# CRISP3 – Cysteine rich secretory protein 3 in Sus scrofa [I3LVL5]

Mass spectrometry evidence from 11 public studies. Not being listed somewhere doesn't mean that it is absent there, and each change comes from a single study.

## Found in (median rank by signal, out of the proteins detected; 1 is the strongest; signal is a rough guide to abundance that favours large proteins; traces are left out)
ileal contents: #51 of 270 (1 study)
blood plasma: #170 of 1000 (1 study)
blood serum: #160 of 320 (1 study)
cerebrospinal fluid: #400 of 740 (1 study)
vocal fold: #700 of 1600 (1 study)
lung: #1300 of 2800 (2 studies, 590 to 2100)
airway leukocytes: #1600 of 2400 (1 study)
right atrium: #2800 of 5200 (1 study)
left ventricle: #3100 of 5000 (1 study)
left atrium: #3300 of 5200 (1 study)
right ventricle: #3300 of 5000 (1 study)
lung: #4300 of 6100 (1 study)

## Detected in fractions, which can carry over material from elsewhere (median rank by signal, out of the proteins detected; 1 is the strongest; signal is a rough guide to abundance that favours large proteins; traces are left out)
blood plasma, depleted of abundant proteins: #160 of 1100 (1 study)

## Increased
endpoint after lavage and harmful ventilation vs before injury [lung biopsies of anaesthetised Yorkshire pigs]: 4.9× (n=2)